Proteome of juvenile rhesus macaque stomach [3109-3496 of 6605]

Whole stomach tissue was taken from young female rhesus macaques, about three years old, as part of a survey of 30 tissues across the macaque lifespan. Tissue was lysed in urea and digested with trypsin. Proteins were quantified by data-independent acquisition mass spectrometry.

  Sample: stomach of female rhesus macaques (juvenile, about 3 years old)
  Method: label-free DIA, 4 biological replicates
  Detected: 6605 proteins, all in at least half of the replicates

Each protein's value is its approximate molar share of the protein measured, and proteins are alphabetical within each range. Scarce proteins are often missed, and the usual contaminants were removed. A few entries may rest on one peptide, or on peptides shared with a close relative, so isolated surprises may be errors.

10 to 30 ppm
  A0A1D5Q2L9
  A0A1D5Q3P3
  A0A1D5Q9A1
  A0A1D5Q9A9
  A0A1D5Q9F0
  A0A1D5QBS2
  A0A1D5QFG0
  A0A1D5QFJ4
  A0A1D5QIH7
  A0A1D5QKQ0
  A0A1D5QL47
  A0A1D5QNQ0
  A0A1D5QRD4
  A0A1D5QTB6
  A0A1D5QXU6
  A0A1D5QY71
  A0A1D5R120
  A0A1D5R143
  A0A1D5RAA7
  A0A1D5RAY5
  A0A1D5RGM3
  A0A1D5RL55
  AAK1 (AP2-associated protein kinase 1)
  ABCC3 (ATP binding cassette subfamily C member 3)
  ACACB (acetyl-CoA carboxylase)
  ACSL4 (long-chain-fatty-acid--CoA ligase)
  ADIC (Complement C1q subcomponent subunit A)
  ADPGK (ADP-dependent glucokinase)
  ALAD (Delta-aminolevulinic acid dehydratase)
  ALDH1L1 (10-formyltetrahydrofolate dehydrogenase)
  ALDH1L2 (10-formyltetrahydrofolate dehydrogenase)
  ANKRD13A (Ankyrin repeat domain-containing protein 13A)
  ATP1B3 (Sodium/potassium-transporting ATPase subunit beta)
  ATXN7L3B (Ataxin 7-like 3B)
  AZGP1 (Zinc-alpha-2-glycoprotein)
  AZU1 (Azurocidin)
  BAX (Apoptosis regulator BAX)
  BLOC1S3 (Biogenesis of lysosome-related organelles complex 1 subunit 3)
  C1orf69 (Putative transferase CAF17, mitochondrial)
  CAND2 (Cullin associated and neddylation dissociated 2 (putative))
  CAPN6 (Calpain-6)
  CASC4 (Protein GOLM2)
  CBX5 (Chromobox 5)
  CCDC124 (Coiled-coil domain containing 124)
  CCDC22 (Coiled-coil domain-containing protein 22)
  CCDC6 (Coiled-coil domain containing 6)
  CD2BP2 (CD2 cytoplasmic tail binding protein 2)
  CDC27 (Cell division cycle protein 27 homolog)
  CLUH (Clustered mitochondria protein homolog)
  CNOT10 (CCR4-NOT transcription complex subunit 10)
  CNTN1 (Contactin-1)
  COA5 (Cytochrome c oxidase assembly factor 5)
  COL28A1 (Collagen alpha-1(XXVIII) chain)
  COL5A1 (Collagen type V alpha 1 chain)
  COX19 (Cytochrome c oxidase assembly protein COX19)
  CRELD2 (protein disulfide-isomerase)
  CSTF2 (Cleavage stimulation factor subunit 2)
  CSTF2T (Cleavage stimulation factor subunit 2 tau variant)
  CSTF3 (Cleavage stimulation factor subunit 3)
  DDX18 (ATP-dependent RNA helicase)
  DFFA (DNA fragmentation factor subunit alpha)
  DHCR24 (Delta(24)-sterol reductase)
  DNAJC13 (DnaJ heat shock protein family (Hsp40) member C13)
  DSC2 (Desmocollin 2)
  DYNLT1 (Dynein light chain Tctex-type 1)
  DYNLT3 (Dynein light chain Tctex-type 3)
  EEFSEC (Selenocysteine-specific elongation factor)
  EGK_01587 (Serine/threonine-protein kinase MRCK alpha)
  EGK_02392 (Junctophilin-2)
  EGK_02655 (Unc-112-related protein 1)
  EGK_05023 (EARP and GARP complex-interacting protein 1)
  EGK_05563 (Prominin 2)
  EGK_09247 (Exosome complex component RRP43)
  EGK_09752 (Serpin B6)
  EGK_10515 (Tubulin-folding cofactor B)
  EGK_11301 (N-alpha-acetyltransferase 50)
  EGK_12043 (RING-box protein 2)
  EGK_12791 (Carboxylic ester hydrolase)
  EGK_13027 (Synaptic vesicle membrane protein VAT-1-like protein-like protein)
  EGK_14674 (Small ribosomal subunit protein mS40)
  EGK_16133 (ATP-binding cassette sub-family E member 1)
  EGK_16226 (RNA helicase)
  EGK_17307 (Gremlin)
  EGK_18054 (Importin N-terminal domain-containing protein)
  EGK_18377 (Iron-sulfur cluster assembly 2 homolog, mitochondrial)
  EXOSC6 (Exosome complex component MTR3)
  F6SYK8
  F6U188
  F6WIE8
  F6XD71
  F6Y3G0
  F6YLF6
  F7AGC5
  F7B9P7
  F7E1I7
  F7FLE8
  F7GZB2
  F7HET5
  F7HH24
  F7HJF7
  F7HMJ1
  FAM234A (Protein FAM234A)
  FCGR2B (Low affinity immunoglobulin gamma Fc region receptor III-A)
  FCGRT (IgG receptor FcRn large subunit p51)
  FNBP1L (Protein Dr1)
  FOCAD (Focadhesin)
  FRZB (Secreted frizzled-related protein 3)
  G6PC3 (Glucose-6-phosphatase)
  GAMT (Guanidinoacetate N-methyltransferase)
  GCC1 (GRIP and coiled-coil domain-containing protein 1)
  GLA (Alpha-galactosidase)
  GNE (Bifunctional UDP-N-acetylglucosamine 2-epimerase/N-acetylmannosamine kinase)
  GPSM3 (G protein signaling modulator 3)
  GSTA4 (glutathione transferase)
  H9FN79
  H9FPF5
  HDHD5 (Haloacid dehalogenase-like hydrolase domain-containing 5)
  HINT2 (Histidine triad nucleotide binding protein 2)
  HMGCS2 (Hydroxymethylglutaryl-CoA synthase)
  HSPBP1 (Hsp70-binding protein 1)
  ISG20 (Interferon stimulated exonuclease 20)
  ISYNA1 (Inositol-3-phosphate synthase 1)
  ITIH5 (Inter-alpha-trypsin inhibitor heavy chain 5)
  KIF1B (plus-end-directed kinesin ATPase)
  KPNA1 (Importin subunit alpha)
  LIPT2 (Octanoyl-[acyl-carrier-protein]:protein N-octanoyltransferase LIPT2, mitochondrial)
  LOC114669773 (Alpha-amylase)
  LOC693357 (Collagen alpha-4(VI) chain-like)
  LOC712324 (COMM domain containing 4)
  LOC715706 (Schlafen family member 13)
  LRRC40 (Leucine-rich repeat-containing protein 40)
  LRRC57 (Leucine-rich repeat-containing protein 57)
  LTBP1 (Latent-transforming growth factor beta-binding protein 1)
  MGMT (Methylated-DNA--protein-cysteine methyltransferase)
  MRPL4 (Large ribosomal subunit protein uL4m)
  MRPL46 (Large ribosomal subunit protein mL46)
  MRPS18A (Large ribosomal subunit protein mL66)
  MRPS24 (Upregulator of cell proliferation)
  MSRB3 (Peptide-methionine (R)-S-oxide reductase)
  MYD88 (Myeloid differentiation primary response protein MyD88)
  MYO1B (Unconventional myosin-Ib)
  NAXD (ATP-dependent (S)-NAD(P)H-hydrate dehydratase)
  NCK2 (Cytoplasmic protein)
  NEMF (Ribosome quality control complex subunit NEMF)
  NFIB (Nuclear factor 1)
  NHSL3 (NHS like 3)
  NUP210 (Nuclear pore membrane glycoprotein 210)
  OARD1 (ADP-ribose glycohydrolase OARD1)
  PCOLCE (Procollagen C-endopeptidase enhancer 1)
  PDS5B (PDS5 cohesin associated factor B)
  PELP1 (Proline, glutamate and leucine rich protein 1)
  PFAS (Phosphoribosylformylglycinamidine synthase)
  PGAP1 (GPI inositol-deacylase)
  PGBD1 (PiggyBac transposable element derived 1)
  PGLYRP2 (Peptidoglycan recognition protein 2)
  PLAA (Phospholipase A-2-activating protein)
  PLCG2 (1-phosphatidylinositol 4,5-bisphosphate phosphodiesterase gamma)
  PLEKHA6 (Pleckstrin homology domain containing A6)
  PLEKHF2 (Pleckstrin homology domain-containing family F member 2)
  PNKD (Probable thioesterase PNKD)
  POLDIP2 (Polymerase delta-interacting protein 2)
  POLR2D (DNA-directed RNA polymerase II subunit RPB4)
  PPIC (Peptidyl-prolyl cis-trans isomerase)
  PPIL1 (Peptidyl-prolyl cis-trans isomerase)
  PPP2R5E (Serine/threonine-protein phosphatase 2A 56 kDa regulatory subunit)
  PRPF4 (U4/U6 small nuclear ribonucleoprotein Prp4)
  PSAT1 (Phosphoserine aminotransferase)
  PSMB10 (Proteasome subunit beta)
  PTPMT1 (Phosphatidylglycerophosphatase and protein-tyrosine phosphatase 1)
  QTRT1 (Queuine tRNA-ribosyltransferase catalytic subunit 1)
  RAB8A (small monomeric GTPase)
  RANGAP1 (Ran GTPase-activating protein 1)
  RASA4B (RAS p21 protein activator 4B)
  RNF113A (RING finger protein 113A)
  RPRD1B (Regulation of nuclear pre-mRNA domain-containing protein)
  S100A13 (Protein S100-A13)
  SELENOT (Selenoprotein T)
  SHFL (Shiftless antiviral inhibitor of ribosomal frameshifting)
  SLC25A20 (Mitochondrial carnitine/acylcarnitine carrier protein)
  SLC2A4 (Solute carrier family 2, facilitated glucose transporter member 4)
  SLC39A14 (Metal cation symporter ZIP14)
  SLC5A5 (Solute carrier family 5 member 5)
  SMNDC1 (Survival of motor neuron-related-splicing factor 30)
  SMPD3 (Sphingomyelin phosphodiesterase 3)
  SMS (Spermine synthase)
  SOAT1 (O-acyltransferase)
  SPART (Spartin)
  SPON1 (Spondin-1)
  SREK1 (Splicing regulatory glutamic acid and lysine rich protein 1)
  STAM2 (Signal transducing adaptor molecule 2)
  STAT2 (Signal transducer and activator of transcription)
  STRIP1 (Striatin-interacting protein 1)
  STRN (Striatin)
  STRN3 (Striatin-3)
  STUB1 (E3 ubiquitin-protein ligase CHIP)
  SYNE2 (Nesprin-2)
  SYTL2 (Synaptotagmin-like protein 2)
  TECPR1 (Tectonin beta-propeller repeat-containing protein 1)
  TIMM22 (Mitochondrial import inner membrane translocase subunit TIM22)
  TJP1 (Zona occludens protein 1)
  TMEM126A (Transmembrane protein 126A)
  TMEM87A (Transmembrane protein 87A)
  TMEM9B (TMEM9 domain family member B)
  TMX2 (Thioredoxin-related transmembrane protein 2)
  TRAPPC5 (Trafficking protein particle complex subunit 5)
  TRMT10C (tRNA methyltransferase 10 homolog C)
  TTC1 (Tetratricopeptide repeat protein 1)
  TTI1 (TELO2 interacting protein 1)
  TUBB4A (Tubulin beta chain)
  TXLNA (Alpha-taxilin)
  USP19 (Ubiquitin carboxyl-terminal hydrolase 19)
  WBP11 (WW domain-binding protein 11)
  XRN2 (5'-3' exoribonuclease)
  YME1L1 (ATP-dependent zinc metalloprotease YME1L1)
  ZCCHC8 (Zinc finger CCHC domain-containing protein 8)
  ZNF428 (Zinc finger protein 428)

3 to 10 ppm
  A0A1D5Q2Z9
  A0A1D5Q5K4
  A0A1D5Q8L9
  A0A1D5QAG2
  A0A1D5QCH9
  A0A1D5QEL7
  A0A1D5QGA5
  A0A1D5QGY9
  A0A1D5QKE3
  A0A1D5QMJ9
  A0A1D5QMK7
  A0A1D5QSX5
  A0A1D5QUF7
  A0A1D5QWG2
  A0A1D5QYN4
  A0A1D5R044
  A0A1D5R4J8
  A0A1D5R7G8
  A0A1D5R7L4
  A0A1D5R8S3
  A0A1D5RCI4
  A0A1D5RCQ1
  A0A1D5RE25
  A0A1D5RJ26
  A0A1D5RJM4
  A0A1D5RKV9
  A0A1Z2TI00 (Immunglobulin light chain variable region)
  AASDHPPT (L-aminoadipate-semialdehyde dehydrogenase-phosphopantetheinyl transferase)
  ABCB7 (Iron-sulfur clusters transporter ABCB7, mitochondrial)
  AIF1 (Allograft inflammatory factor 1)
  ALG6 (Alpha-1,3-glucosyltransferase)
  ANO6 (Anoctamin)
  ANPEP (Aminopeptidase)
  ARHGAP12 (Rho GTPase-activating protein 12)
  ARRB1 (Beta-arrestin-1)
  ATP6V1D (V-type proton ATPase subunit D)
  ATXN3 (ubiquitinyl hydrolase 1)
  BCAR1 (BCAR1 scaffold protein, Cas family member)
  BCAR3 (BCAR3 adaptor protein, NSP family member)
  C9orf78 (Chromosome 9 open reading frame 78)
  CCDC9 (Coiled-coil domain containing 9)
  CDK9 (Cyclin-dependent kinase 9)
  CDV3 (Protein CDV3 homolog isoform b)
  CGREF1 (Cell growth regulator with EF-hand domain 1)
  CHGB (Secretogranin-1)
  CHI3L1 (Chitinase-3-like protein 1)
  CHID1 (Chitinase domain-containing protein 1)
  CIAO3 (Cytosolic iron-sulfur assembly component 3)
  CIAPIN1 (Anamorsin)
  CLIC2 (Chloride intracellular channel protein 2)
  CLN6 (Calmodulin-like protein 4)
  CLPTM1 (CLPTM1 regulator of GABA type A receptor forward trafficking)
  COMMD3 (COMM domain-containing protein 3)
  COPS3 (COP9 signalosome complex subunit 3)
  CRBN (Protein cereblon)
  CRMP1 (Dihydropyrimidinase-related protein 1)
  CSRP2 (Cysteine and glycine-rich protein 2)
  CUL7 (Large ribosomal subunit protein uL2m)
  DBN1 (Drebrin)
  DECR2 (Peroxisomal 2,4-dienoyl-CoA reductase [(3E)-enoyl-CoA-producing])
  DENND2B (DENN domain containing 2B)
  DHRS11 (Dehydrogenase/reductase SDR family member 11)
  DIAPH1 (Protein diaphanous homolog 1)
  DMBX1 (DMBX1)
  DOCK8 (Dedicator of cytokinesis 8)
  DYRK1A (Dual specificity tyrosine-phosphorylation-regulated kinase 1A)
  EEPD1 (Endonuclease/exonuclease/phosphatase family domain-containing protein 1)
  EGFR (Receptor protein-tyrosine kinase)
  EGK_01830 (Complement factor H)
  EGK_02132 (Translin-associated protein X)
  EGK_03025 (2-amino-3-ketobutyrate coenzyme A ligase, mitochondrial)
  EGK_08879 (Platelet endothelial cell adhesion molecule)
  EGK_10076 (Peptidyl-prolyl cis-trans isomerase)
  EGK_11346 (Golgin B1)
  EGK_11469 (Inositol 1,4,5-trisphosphate receptor)
  EGK_12150 (3-oxoacyl-[acyl-carrier-protein] synthase, mitochondrial)
  EGK_14128 (Zinc finger C3HC-type containing 1)
  EGK_14912 (Tubulin-specific chaperone C)
  EGK_15423 (Histone deacetylase)
  EGK_18436 (Protein sel-1 homolog 1)
  ELMOD2 (ELMO domain containing 2)
  EMC7 (Endoplasmic reticulum membrane protein complex subunit 7)
  EXOSC2 (Exosome complex component RRP4)
  F6Q8W4
  F6SEH5
  F6T7J4
  F6WI08
  F6WRZ0
  F6ZZM5
  F7BTC4
  F7D7T3
  F7DA23
  F7G395
  F7GVL8
  F7HUF4
  FAF1 (Fas associated factor 1)
  FITM2 (Fat storage-inducing transmembrane protein 2)
  FMR1 (Fragile X messenger ribonucleoprotein 1)
  FNDC3A (Fibronectin type-III domain-containing protein 3A)
  GET4 (Golgi to ER traffic protein 4 homolog)
  GGA3 (Golgi associated, gamma adaptin ear containing, ARF binding protein 3)
  GLRX5 (Glutaredoxin-related protein 5, mitochondrial)
  GOLPH3L (Golgi phosphoprotein 3-like)
  HPD (4-hydroxyphenylpyruvate dioxygenase)
  ILVBL (2-hydroxyacyl-CoA lyase 2)
  KCTD10 (Potassium channel tetramerization domain containing 10)
  LACTB2 (Endoribonuclease LACTB2)
  LARP4 (La ribonucleoprotein 4)
  LCLAT1 (Lysocardiolipin acyltransferase 1)
  LCMT1 (Leucine carboxyl methyltransferase 1)
  LOC114674453 (AAA+ ATPase domain-containing protein)
  LOC702827 (Gamma-aminobutyric acid receptor-associated protein)
  LOC703365 (Heterogeneous nuclear ribonucleoprotein H2)
  MACROH2A2 (Core histone macro-H2A)
  MAGED2 (MAGE family member D2)
  MALT1 (Paracaspase)
  Mamu-A2 (MHC class 1 protein)
  MAP2 (Microtubule-associated protein)
  MAP7D1 (MAP7 domain-containing protein 1)
  MAPKAPK2 (non-specific serine/threonine protein kinase)
  MEAK7 (MTOR-associated protein MEAK7)
  MFN1 (Mitofusin 1)
  MMS19 (MMS19 nucleotide excision repair protein)
  MRPL45 (Large ribosomal subunit protein mL45)
  MTR (Methionine synthase)
  NECAP2 (NECAP endocytosis associated 2)
  NEU1 (Sialidase-1)
  NOP2 (Nucleolar protein 1)
  NOX3 (NADPH oxidase 3)
  NT5DC1 (5'-nucleotidase domain-containing protein 1)
  NUDT12 (NAD-capped RNA hydrolase NUDT12)
  OTUD6B (ubiquitinyl hydrolase 1)
  PARP3 (Poly [ADP-ribose] polymerase)
  PELO (Protein pelota homolog)
  PIR (Pirin)
  PPFIBP1 (PPFIA binding protein 1)
  PPT1 (Palmitoyl-protein thioesterase 1)
  PTBP3 (Polypyrimidine tract-binding protein 3)
  PTK2 (Focal adhesion kinase 1)
  QNG1 (Queuosine 5'-phosphate N-glycosylase/hydrolase)
  RAB19 (Ras-related protein Rab-19)
  RAD21 (RAD21 cohesin complex component)
  RAF1 (RAF proto-oncogene serine/threonine-protein kinase)
  RASAL1 (RAS protein activator like 1)
  RDH11 (NADP-retinol dehydrogenase)
  RNASE4 (Ribonuclease 4)
  ROAD-1 (Oral alpha defensin 1)
  RPA3 (Replication protein A 14 kDa subunit)
  SCAF4 (SR-related CTD associated factor 4)
  SCRN2 (Secernin-2)
  SFXN4 (Sideroflexin-4)
  SIRT5 (NAD-dependent protein deacylase sirtuin-5, mitochondrial)
  SKIC2 (Superkiller complex protein 2)
  SKIC8 (Superkiller complex protein 8)
  SNAP29 (Synaptosomal-associated protein 29)
  SORD (Sorbitol dehydrogenase)
  SPG21 (Maspardin)
  SPN (Sialophorin)
  STRN4 (Striatin-4)
  TBC1D17 (TBC1 domain family member 17)
  TIMM44 (Mitochondrial import inner membrane translocase subunit TIM44)
  TMBIM1 (Transmembrane BAX inhibitor motif containing 1)
  TMEM214 (Transmembrane protein 214 isoform 1)
  TSPAN15 (Tetraspanin)
  TXN2 (Thioredoxin, mitochondrial)
  UCHL3 (Ubiquitin carboxyl-terminal hydrolase)
  USP24 (Ubiquitin carboxyl-terminal hydrolase 24)
  USP47 (Ubiquitin carboxyl-terminal hydrolase 47)
  VPS28 (Vacuolar protein sorting-associated protein 28 homolog)
  WASHC5 (WASH complex subunit 5)
  YIPF6 (Protein YIPF)
  ZC3H15 (Zinc finger CCCH domain-containing protein 15)